## TRIM54 – Tripartite motif-containing protein 54, Homo sapiens

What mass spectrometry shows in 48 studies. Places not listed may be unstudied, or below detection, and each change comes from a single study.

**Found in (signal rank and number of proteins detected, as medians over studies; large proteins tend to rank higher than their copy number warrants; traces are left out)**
• cardiac microtissue  no. 380 of 3300 (1 study)
• right atrial appendage  no. 610 of 3900 (1 study)
• type 2 skeletal muscle fibers  no. 630 of 1900 (1 study)
• left ventricle myocardium  no. 800 of 2800 (1 study)
• soleus muscle  no. 1100 of 4700 (2 studies, 980 to 1200)
• type 1 skeletal muscle fibers  no. 760 of 1900 (1 study)
• left ventricle  no. 1200 of 4700 (4 studies, 1100 to 1600)
• heart left ventricle  no. 1200 of 4300 (4 studies, 930 to 1900)
• interventricular septum  no. 1400 of 5400 (1 study)
• left atrium  no. 1500 of 5300 (1 study)
• skeletal muscle  no. 920 of 1900 (15 studies, middle half 870 to 1100)
• myocardium  no. 1700 of 6000 (1 study)
• skeletal muscle fibers  no. 1100 of 2400 (5 studies, 630 to 1700)
• right atrium  no. 1700 of 5200 (2 studies, 1600 to 1800)
• iPSC-derived cardiomyocytes  no. 1600 of 4600 (4 studies, 1300 to 6400)
• muscle-tendon tissue  no. 2000 of 3000 (1 study)
• heart  no. 2400 of 4300 (2 studies, 2000 to 2800)
• cardiac organoids  no. 3200 of 5200 (2 studies, 2500 to 4000)

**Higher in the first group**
• human iPSC-derived cardiomyocytes | day 60 vs day 5 of maturation, wild type | 89x (n=3)
• human iPSC-derived cardiomyocytes | day 60 vs day 5 of maturation, cTnC D65A mutant | 34x (n=3)
• immortalized human KM155C25 skeletal muscle satellite cells | differentiation day 1 (24 h) vs proliferating myoblasts (day -1) | 1.3x (n=3)
• immortalized human KM155C25 skeletal muscle satellite cells | differentiation day 2 (48 h) vs proliferating myoblasts (day -1) | 1.7x (n=3)
• immortalized human KM155C25 skeletal muscle satellite cells | differentiation day 3 (72 h) vs proliferating myoblasts (day -1) | 3.2x (n=3)
• immortalized human KM155C25 skeletal muscle satellite cells | differentiation day 4 (96 h) vs proliferating myoblasts (day -1) | 4.7x (n=3)
• primary human myotubes differentiated in culture from skeletal muscle myoblasts in serum-free medium | IGF1 supplementation vs none, day 3 of differentiation | 2.1x (n=4)
• primary human myotubes differentiated in culture from skeletal muscle myoblasts in serum-free medium | IGF1 supplementation vs none, day 5 of differentiation | 2.7x (n=4)
• primary human myotubes differentiated in culture from skeletal muscle myoblasts in serum-free medium | IGF1 supplementation vs none, day 7 of differentiation | 1.9x (n=4)
• primary human myotubes differentiated in culture from skeletal muscle myoblasts in serum-free medium | IGF1 supplementation vs none, day 8 of differentiation | 2.6x (n=4); this study has 4 more such comparisons

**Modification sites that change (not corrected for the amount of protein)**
• K119 ubiquitylation (GlyGly on lysine) (Q9BYV2): left atrial appendage tissue of patients undergoing cardiac valve surgery | atrial fibrillation vs sinus rhythm | 1.7x lower (n=3)
• K168 ubiquitylation (GlyGly on lysine) (Q9BYV2): left atrial appendage tissue of patients undergoing cardiac valve surgery | atrial fibrillation vs sinus rhythm | 2x lower (n=3)
• K49 ubiquitylation (GlyGly on lysine) (Q9BYV2): left atrial appendage tissue of patients undergoing cardiac valve surgery | atrial fibrillation vs sinus rhythm | 1.6x lower (n=3)